Small molecules in conditioned medium of human MDA-MB-453 breast cancer cells in forced suspension, negative ion mode

MDA-MB-453 breast cancer cells, used in this study as a triple-negative model, were kept in forced suspension on plates coated with poly-HEMA, which prevents attachment and mimics anchorage-independent survival. They were given DMSO vehicle in DMEM with 10% fetal bovine serum for 48 hours without a medium change. The spent medium was profiled by reversed-phase LC-MS in negative ion mode.

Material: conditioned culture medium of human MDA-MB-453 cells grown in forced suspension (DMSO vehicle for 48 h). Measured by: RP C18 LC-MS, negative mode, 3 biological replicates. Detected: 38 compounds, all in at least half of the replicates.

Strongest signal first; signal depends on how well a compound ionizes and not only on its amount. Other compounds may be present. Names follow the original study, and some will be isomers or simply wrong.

rank,molecule,seen_in
1,5-Oxoproline,3/3
2,Lactic acid,3/3
3,Phosphate,3/3
4,"5,6-Dihydrothymine",3/3
5,Succinic acid,3/3
6,Ribose,3/3
7,Maltose,3/3
8,Uric acid,3/3
9,Pyruvic acid,3/3
10,gamma-Glutamylcysteine,3/3
11,6-Phosphogluconic acid,3/3
12,N-Acetylornithine,3/3
13,FMN,3/3
14,N-Acetylneuraminic acid,3/3
15,Dimethylglycine,3/3
16,gamma-Glutamylglutamine,3/3
17,GMP,3/3
18,Inosine,3/3
19,2-Phosphoglyceric acid or 3-Phosphoglyceric acid,3/3
20,S-Glutathionylcysteine,3/3
21,4-Pyridoxic acid,3/3
22,Fumaric acid,3/3
23,Malic acid,3/3
24,2-Hydroxyglutaric acid or Citramalic acid,3/3
25,AMP,3/3
26,gamma-Glutamyl-gamma-aminobutyric acid,3/3
27,Cystathionine,3/3
28,2-Oxoglutaramic acid,3/3
29,2-Oxoglutaric acid,3/3
30,Butyric acid,3/3
31,Valeric acid,3/3
32,Citric acid,3/3
33,Indole,3/3
34,Phosphocreatine,3/3
35,Pyridoxamine 5'-phosphate,3/3
36,S-Adenosylhomocysteine,2/3
37,Guanosine,3/3
38,Indole-3-acetaldehyde,3/3

Lactate from glycolysis, 5-oxoproline (a cyclization product of medium glutamine) and phosphate lead the list, much as expected for spent serum-containing medium. Peak areas are not comparable between compounds because ionization efficiency differs widely. Some names are mass-based database matches and may stand for isomers.